**Caenorhabditis elegans Purine nucleoside phosphorylase (O61217)**

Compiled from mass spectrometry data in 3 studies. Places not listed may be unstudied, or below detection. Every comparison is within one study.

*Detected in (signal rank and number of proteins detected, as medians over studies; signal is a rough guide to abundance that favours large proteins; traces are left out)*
- L4 larva — no. 970 of 1700 (1 study)
- whole animal — no. 1600 of 4300 (1 study)

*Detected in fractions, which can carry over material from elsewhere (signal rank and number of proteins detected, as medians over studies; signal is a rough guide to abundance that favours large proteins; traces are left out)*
- whole animal, insoluble fraction — no. 1200 of 3900 (1 study)